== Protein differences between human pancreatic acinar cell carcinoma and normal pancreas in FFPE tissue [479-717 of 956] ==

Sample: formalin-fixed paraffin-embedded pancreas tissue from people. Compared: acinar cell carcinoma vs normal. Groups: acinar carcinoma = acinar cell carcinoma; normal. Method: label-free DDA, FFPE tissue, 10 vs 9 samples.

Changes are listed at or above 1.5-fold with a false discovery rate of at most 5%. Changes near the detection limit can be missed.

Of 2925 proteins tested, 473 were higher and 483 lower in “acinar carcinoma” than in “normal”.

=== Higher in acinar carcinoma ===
Serrate RNA effector molecule homolog (SRRT) [Q9BXP5]: 2x; Transcription intermediary factor 1-beta (TRIM28) [Q13263]: 2x; Macrophage migration inhibitory factor (MIF) [P14174]: 2x; Histone-binding protein RBBP7 (RBBP7) [Q16576]: 2x; Sideroflexin-1 (SFXN1) [Q9H9B4]: 2x; Ras-related C3 botulinum toxin substrate 2 (RAC2) [P15153]: 2x; RNA-binding protein FXR1 (FXR1) [P51114]: 2x; Mitochondrial import receptor subunit TOM70 (TOMM70) [O94826]: 2x; Serine/arginine-rich splicing factor 11 (SRSF11) [Q05519]: 2x; Thioredoxin reductase 1, cytoplasmic (TXNRD1) [Q16881]: 2x; Protein mago nashi homolog 2 (MAGOHB) [Q96A72]: 2x; Hexokinase-1 (HK1) [P19367]: 2x; Twinfilin-2 (TWF2) [Q6IBS0]: 2x; Non-selective voltage-gated ion channel VDAC1 (VDAC1) [P21796]: 2x; Probable ATP-dependent RNA helicase DDX5 (DDX5) [P17844]: 2x; LIM and cysteine-rich domains protein 1 (LMCD1) [Q9NZU5]: 2x; CXXC motif containing zinc binding protein (CZIB) [Q9NWV4]: 2x; Serine/arginine-rich splicing factor 7 (SRSF7) [Q16629]: 2x; WD repeat-containing protein 18 (WDR18) [Q9BV38]: 2x.
Protein RCC2 (RCC2) [Q9P258]: 2x; Calponin-2 (CNN2) [Q99439]: 2x; Polyadenylate-binding protein-interacting protein 1 (PAIP1) [Q9H074]: 2x; Regulation of nuclear pre-mRNA domain-containing protein 1B (RPRD1B) [Q9NQG5]: 2x; Tyrosine-protein phosphatase non-receptor type 1 (PTPN1) [P18031]: 2x; Serine/arginine-rich splicing factor 2 (SRSF2) [Q01130]: 2x; Thymosin beta-4 (TMSB4X) [P62328]: 2x; Hemopexin (HPX) [P02790]: 1.9x; Heat shock protein HSP 90-beta (HSP90AB1) [P08238]: 1.9x; Profilin-2 (PFN2) [P35080]: 1.9x; Large ribosomal subunit protein mL37 (MRPL37) [Q9BZE1]: 1.9x; Serine/arginine-rich splicing factor 10 (SRSF10) [O75494]: 1.9x; Scaffold attachment factor B1 (SAFB) [Q15424]: 1.9x; Small nuclear ribonucleoprotein Sm D1 (SNRPD1) [P62314]: 1.9x; Ras GTPase-activating protein-binding protein 1 (G3BP1) [Q13283]: 1.9x; Protein O-GlcNAcase (OGA) [O60502]: 1.9x; Serine/arginine-rich splicing factor 9 (SRSF9) [Q13242]: 1.9x; Copine-1 (CPNE1) [Q99829]: 1.9x; Poly(U)-binding-splicing factor PUF60 (PUF60) [Q9UHX1]: 1.9x.
Microtubule-actin cross-linking factor 1, isoforms 1/2/3/4/5 (MACF1) [Q9UPN3]: 1.9x; Glutathione synthetase (GSS) [P48637]: 1.9x; Cathepsin D (CTSD) [P07339]: 1.9x; Serine/threonine-protein phosphatase PGAM5, mitochondrial (PGAM5) [Q96HS1]: 1.9x; Glycogen phosphorylase, liver form (PYGL) [P06737]: 1.9x; Probable ATP-dependent RNA helicase DDX46 (DDX46) [Q7L014]: 1.9x; Transcription and mRNA export factor ENY2 (ENY2) [Q9NPA8]: 1.9x; SUMO-conjugating enzyme UBC9 (UBE2I) [P63279]: 1.9x; Alpha-1B-glycoprotein (A1BG) [P04217]: 1.9x; Sequestosome-1 (SQSTM1) [Q13501]: 1.9x; Enhancer of mRNA-decapping protein 4 (EDC4) [Q6P2E9]: 1.9x; E3 SUMO-protein ligase RanBP2 (RANBP2) [P49792]: 1.9x; Protein enabled homolog (ENAH) [Q8N8S7]: 1.9x; Programmed cell death protein 6 (PDCD6) [O75340]: 1.9x; Heterogeneous nuclear ribonucleoprotein H (HNRNPH1) [P31943]: 1.9x; Heterogeneous nuclear ribonucleoprotein H2 (HNRNPH2) [P55795]: 1.9x; RNA-binding protein FUS (FUS) [P35637]: 1.9x; Perilipin-3 (PLIN3) [O60664]: 1.9x; Lysosomal acid glucosylceramidase (GBA1) [P04062]: 1.9x.
Sorting nexin-1 (SNX1) [Q13596]: 1.9x; Alpha-N-acetylgalactosaminidase (NAGA) [P17050]: 1.9x; Peroxisomal multifunctional enzyme type 2 (HSD17B4) [P51659]: 1.8x; Serine/threonine-protein phosphatase 2A catalytic subunit alpha isoform (PPP2CA) [P67775]: 1.8x; 40S ribosomal protein S15a (H3BN98): 1.8x; Tubulin-specific chaperone A (TBCA) [O75347]: 1.8x; Annexin A7 (ANXA7) [P20073]: 1.8x; Prostaglandin E synthase 3 (PTGES3) [Q15185]: 1.8x; Amino acid transporter heavy chain SLC3A2 (SLC3A2) [P08195]: 1.8x; BH3-interacting domain death agonist (BID) [P55957]: 1.8x; Interleukin enhancer-binding factor 2 (ILF2) [Q12905]: 1.8x; Lysophospholipase-like protein 1 (LYPLAL1) [Q5VWZ2]: 1.8x; Splicing factor 3B subunit 6 (SF3B6) [Q9Y3B4]: 1.8x; MMS19 nucleotide excision repair protein homolog (MMS19) [Q96T76]: 1.8x; RNA-binding protein 8A (RBM8A) [Q9Y5S9]: 1.8x; Programmed cell death protein 10 (PDCD10) [Q9BUL8]: 1.8x; High mobility group protein HMG-I/HMG-Y (HMGA1) [P17096]: 1.8x; Alpha-1-antichymotrypsin (SERPINA3) [P01011]: 1.8x; RNA-binding protein 14 (RBM14) [Q96PK6]: 1.8x.
14-3-3 protein zeta/delta (YWHAZ) [P63104]: 1.8x; 3'(2'),5'-bisphosphate nucleotidase 1 (BPNT1) [O95861]: 1.8x; Phospholipase A-2-activating protein (PLAA) [Q9Y263]: 1.8x; Endophilin-B1 (SH3GLB1) [Q9Y371]: 1.8x; Heterogeneous nuclear ribonucleoproteins C1/C2 (HNRNPC) [P07910]: 1.8x; UBX domain-containing protein 1 (UBXN1) [Q04323]: 1.8x; UBX domain-containing protein 6 (UBXN6) [Q9BZV1]: 1.8x; RNA-binding protein 4 (RBM4/RBM4B) [Q9BWF3]: 1.8x; Ceruloplasmin (CP) [P00450]: 1.8x; A-kinase anchor protein 8 (AKAP8) [O43823]: 1.8x; Latexin (LXN) [Q9BS40]: 1.8x; Prohibitin-2 (PHB2) [Q99623]: 1.8x; Mitochondrial antiviral-signaling protein (MAVS) [Q7Z434]: 1.8x; Large ribosomal subunit protein uL10m (MRPL10) [Q7Z7H8]: 1.8x; Ubiquitin recognition factor in ER-associated degradation protein 1 (UFD1) [Q92890]: 1.8x; FACT complex subunit SPT16 (SUPT16H) [Q9Y5B9]: 1.8x; Nucleoporin SEH1 (SEH1L) [Q96EE3]: 1.8x; Nicotinate phosphoribosyltransferase (NAPRT) [Q6XQN6]: 1.8x; Tyrosine-protein phosphatase non-receptor type 11 (PTPN11) [Q06124]: 1.8x.
Heterogeneous nuclear ribonucleoprotein U-like protein 2 (HNRNPUL2) [Q1KMD3]: 1.8x; Guanine nucleotide-binding protein G(q) subunit alpha (GNAQ) [P50148]: 1.8x; Protein phosphatase 3 catalytic subunit alpha (PPP3CA) [Q08209]: 1.8x; Prosaposin (PSAP) [P07602]: 1.8x; Kinesin-like protein KIF2A (KIF2A) [O00139]: 1.8x; Stress-70 protein, mitochondrial (HSPA9) [P38646]: 1.8x; Glyceraldehyde-3-phosphate dehydrogenase (GAPDH) [P04406]: 1.8x; Target of Myb1 membrane trafficking protein (TOM1) [O60784]: 1.8x; Threonine synthase-like 1 (THNSL1) [Q8IYQ7]: 1.8x; TIP41-like protein (TIPRL) [O75663]: 1.8x; CYFIP-related Rac1 interactor B (CYRIB) [Q9NUQ9]: 1.7x; Importin-4 (IPO4) [Q8TEX9]: 1.7x; Heterogeneous nuclear ribonucleoproteins A2/B1 (HNRNPA2B1) [P22626]: 1.7x; Sideroflexin-3 (SFXN3) [Q9BWM7]: 1.7x; Chromobox protein homolog 5 (CBX5) [P45973]: 1.7x; Peroxisomal acyl-coenzyme A oxidase 1 (ACOX1) [Q15067]: 1.7x; Profilin-1 (PFN1) [P07737]: 1.7x; Transformer-2 protein homolog beta (TRA2B) [P62995]: 1.7x; Non-POU domain-containing octamer-binding protein (NONO) [Q15233]: 1.7x.
Zinc finger CCCH-type antiviral protein 1 (ZC3HAV1) [Q7Z2W4]: 1.7x; Ribose-phosphate pyrophosphokinase 2 (PRPS2) [P11908]: 1.7x; Rab GDP dissociation inhibitor alpha (GDI1) [P31150]: 1.7x; Importin-11 (IPO11) [Q9UI26]: 1.7x; Exportin-T (XPOT) [O43592]: 1.7x; Ubiquitin-conjugating enzyme E2 K (UBE2K) [P61086]: 1.7x.

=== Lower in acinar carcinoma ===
NADH dehydrogenase [ubiquinone] 1 subunit C2 (NDUFC2/NDUFC2-KCTD14) [O95298]: 2x; 3-hydroxyanthranilate 3,4-dioxygenase (HAAO) [P46952]: 2x; Large ribosomal subunit protein eL8 (RPL7A) [P62424]: 2x; Branched-chain alpha-ketoacid dehydrogenase kinase (BCKDK) [O14874]: 2x; Peroxiredoxin-like 2A (PRXL2A) [Q9BRX8]: 2x; Signal recognition particle receptor subunit beta (SRPRB) [Q9Y5M8]: 2x; 2-oxoisovalerate dehydrogenase subunit beta, mitochondrial (BCKDHB) [P21953]: 2x; Nuclear factor NF-kappa-B p100 subunit (NFKB2) [Q00653]: 2x; Transmembrane 9 superfamily member 2 (TM9SF2) [Q99805]: 2x; Immunoglobulin-binding protein 1 (IGBP1) [P78318]: 2x; RUS family member 1 (RUSF1) [Q96GQ5]: 2x; Focadhesin (FOCAD) [Q5VW36]: 2x; Ubiquitin-fold modifier-conjugating enzyme 1 (UFC1) [Q9Y3C8]: 2x.
Chitobiosyldiphosphodolichol beta-mannosyltransferase (ALG1) [Q9BT22]: 2x; Pyridoxal phosphate homeostasis protein (PLPBP) [O94903]: 2x; Surfeit locus protein 4 (SURF4) [O15260]: 2x; General vesicular transport factor p115 (USO1) [O60763]: 2x; Short-chain specific acyl-CoA dehydrogenase, mitochondrial (ACADS) [P16219]: 2x; Large ribosomal subunit protein eL21 (RPL21) [P46778]: 2x; Signal recognition particle 19 kDa protein (SRP19) [P09132]: 2x; Protein VAC14 homolog (VAC14) [Q08AM6]: 2x; Translocation protein SEC63 homolog (SEC63) [Q9UGP8]: 2x; Putative hydroxypyruvate isomerase (HYI) [Q5T013]: 2x; Ubiquitin-fold modifier 1 (UFM1) [P61960]: 2x; DnaJ homolog subfamily B member 11 (DNAJB11) [Q9UBS4]: 2x; Dolichyl-diphosphooligosaccharide--protein glycosyltransferase 48 kDa subunit (DDOST) [P39656]: 2x.
Mannosyl-oligosaccharide glucosidase (MOGS) [Q13724]: 2x; Caveolin-1 (CAV1) [Q03135]: 2x; Transcription factor BTF3 homolog 4 (BTF3L4) [Q96K17]: 2x; Coiled-coil domain-containing protein 90B, mitochondrial (CCDC90B) [Q9GZT6]: 2x; Selenide, water dikinase 2 (SEPHS2) [Q99611]: 1.9x; Elongation factor 1-alpha 1 (EEF1A1) [P68104]: 1.9x; Dehydrogenase/reductase SDR family member 1 (DHRS1) [Q96LJ7]: 1.9x; Small ribosomal subunit protein eS27 (RPS27) [P42677]: 1.9x; Glutamine--fructose-6-phosphate aminotransferase [isomerizing] 1 (GFPT1) [Q06210]: 1.9x; Signal recognition particle subunit SRP68 (SRP68) [Q9UHB9]: 1.9x; Uncharacterized protein DKFZp686A01208 (DKFZp686A01208) [Q7Z3M8]: 1.9x; Small ribosomal subunit protein eS24 (RPS24) [P62847]: 1.9x; NBAS subunit of NRZ tethering complex (NBAS) [A2RRP1]: 1.9x.
Ribosomal protein eS27-like (RPS27L) [Q71UM5]: 1.9x; Phosphomannomutase 2 (PMM2) [O15305]: 1.9x; GDP-mannose 4,6 dehydratase (GMDS) [O60547]: 1.9x; CDGSH iron-sulfur domain-containing protein 2 (CISD2) [Q8N5K1]: 1.9x; Deoxyribonuclease TATDN1 (TATDN1) [Q6P1N9]: 1.9x; Ras-related protein Rab-27A (RAB27A) [P51159]: 1.9x; Carnitine O-palmitoyltransferase 2, mitochondrial (CPT2) [P23786]: 1.9x; Large ribosomal subunit protein uL30 (RPL7) [P18124]: 1.9x; Phosphatidylethanolamine-binding protein 1 (PEBP1) [P30086]: 1.9x; Adenosine 5'-monophosphoramidase HINT2 (HINT2) [Q9BX68]: 1.9x; TBC1 domain family member 24 (TBC1D24) [Q9ULP9]: 1.9x; Peptidyl-prolyl cis-trans isomerase B (PPIB) [P23284]: 1.9x; Enolase-phosphatase E1 (ENOPH1) [Q9UHY7]: 1.9x.
Small ribosomal subunit protein eS25 (RPS25) [P62851]: 1.9x; Golgi SNAP receptor complex member 2 (GOSR2) [A0A1W2PR23]: 1.9x; NADH dehydrogenase [ubiquinone] 1 beta subcomplex subunit 3 (NDUFB3) [O43676]: 1.9x; BET1 homolog (BET1) [O15155]: 1.9x; Translocon-associated protein subunit alpha (SSR1) [P43307]: 1.9x; Large ribosomal subunit protein uL2 (RPL8) [P62917]: 1.9x; Succinyl-CoA ligase subunit beta (SUCLA2) [B7ZAF6]: 1.9x; Putative methyltransferase NSUN7 (NSUN7) [Q8NE18]: 1.8x; Lysine--tRNA ligase (KARS1) [Q15046]: 1.8x; Translation initiation factor eIF2B subunit epsilon (EIF2B5) [Q13144]: 1.8x; CDP-diacylglycerol--inositol 3-phosphatidyltransferase (CDIPT) [O14735]: 1.8x; Large ribosomal subunit protein eL29 (RPL29) [P47914]: 1.8x; Elongation factor 1-gamma (EEF1G) [P26641]: 1.8x.
Delta-1-pyrroline-5-carboxylate synthase (ALDH18A1) [P54886]: 1.8x; Short/branched chain specific acyl-CoA dehydrogenase, mitochondrial (ACADSB) [P45954]: 1.8x; Small ribosomal subunit protein uS13 (RPS18) [P62269]: 1.8x; Elongation factor 1-beta (EEF1B2) [P24534]: 1.8x; CAAX prenyl protease 1 homolog (ZMPSTE24) [O75844]: 1.8x; Beta-2-syntrophin (SNTB2) [Q13425]: 1.8x; Aconitate hydratase, mitochondrial (ACO2) [Q99798]: 1.8x; Protein OS-9 (OS9) [Q13438]: 1.8x; Large ribosomal subunit protein eL34 (RPL34) [P49207]: 1.8x; Small ribosomal subunit protein eS19 (RPS19) [P39019]: 1.8x; DDRGK domain-containing protein 1 (DDRGK1) [Q96HY6]: 1.8x; UDP-N-acetylhexosamine pyrophosphorylase (UAP1) [Q16222]: 1.8x; Ribosomal protein eL42-like (RPL36AL) [Q969Q0]: 1.8x.
AP-1 complex subunit beta-1 (AP1B1) [Q10567]: 1.8x; Signal peptidase complex catalytic subunit SEC11A (SEC11A) [P67812]: 1.8x; Large ribosomal subunit protein eL38 (RPL38) [P63173]: 1.8x; Protein transport protein Sec31A (SEC31A) [O94979]: 1.8x; Large ribosomal subunit protein uL4 (RPL4) [P36578]: 1.8x; Adenylosuccinate lyase (ADSL) [P30566]: 1.8x; NADH dehydrogenase [ubiquinone] flavoprotein 2, mitochondrial (NDUFV2) [P19404]: 1.8x; Endoplasmic reticulum resident protein 29 (ERP29) [P30040]: 1.8x; Protein transport protein Sec24D (SEC24D) [O94855]: 1.8x; Glutathione S-transferase theta-1 (GSTT1) [P30711]: 1.8x; ELMO domain-containing protein 2 (ELMOD2) [Q8IZ81]: 1.8x; Large ribosomal subunit protein uL16 (RPL10) [P27635]: 1.8x; Peptidyl-tRNA hydrolase 2, mitochondrial (PTRH2) [Q9Y3E5]: 1.8x.
Protein S100-A13 (S100A13) [Q99584]: 1.8x; Small glutamine-rich tetratricopeptide repeat-containing protein alpha (SGTA) [O43765]: 1.8x; Heme oxygenase 2 (HMOX2) [P30519]: 1.8x; Atypical kinase COQ8A, mitochondrial (COQ8A) [Q8NI60]: 1.8x; NHL repeat-containing protein 2 (NHLRC2) [Q8NBF2]: 1.8x; Small ribosomal subunit protein eS4, X isoform (RPS4X) [P62701]: 1.8x; Large ribosomal subunit protein eL33 (RPL35A) [P18077]: 1.8x; Threonine--tRNA ligase 1, cytoplasmic (TARS1) [P26639]: 1.8x; Translation initiation factor eIF2B subunit gamma (EIF2B3) [Q9NR50]: 1.8x; Translation initiation factor eIF2B subunit alpha (EIF2B1) [Q14232]: 1.7x; Mannose-6-phosphate isomerase (MPI) [P34949]: 1.7x; Synaptobrevin homolog YKT6 (YKT6) [O15498]: 1.7x; Golgi phosphoprotein 3-like (GOLPH3L) [Q9H4A5]: 1.7x.
C-Jun-amino-terminal kinase-interacting protein 4 (SPAG9) [O60271]: 1.7x; Large ribosomal subunit protein eL13 (RPL13) [P26373]: 1.7x; Protein HID1 (HID1) [Q8IV36]: 1.7x; Phytanoyl-CoA dioxygenase domain-containing protein 1 (PHYHD1) [Q5SRE7]: 1.7x; Prostaglandin F2 receptor negative regulator (PTGFRN) [Q9P2B2]: 1.7x; Endoplasmin (HSP90B1) [P14625]: 1.7x; Elongation factor 2 (EEF2) [P13639]: 1.7x; Translation initiation factor eIF2B subunit beta (EIF2B2) [P49770]: 1.7x; NADH dehydrogenase [ubiquinone] 1 alpha subcomplex subunit 12 (NDUFA12) [Q9UI09]: 1.7x; Large ribosomal subunit protein eL32 (RPL32) [P62910]: 1.7x; NADH dehydrogenase [ubiquinone] iron-sulfur protein 6, mitochondrial (NDUFS6) [O75380]: 1.7x; Lambda-crystallin homolog (CRYL1) [Q9Y2S2]: 1.7x; Phosphatidylinositol-3-phosphatase SAC1 (SACM1L) [Q9NTJ5]: 1.7x.
Superkiller complex protein 3 (SKIC3) [Q6PGP7]: 1.7x; WD repeat-containing protein 37 (WDR37) [Q9Y2I8]: 1.7x.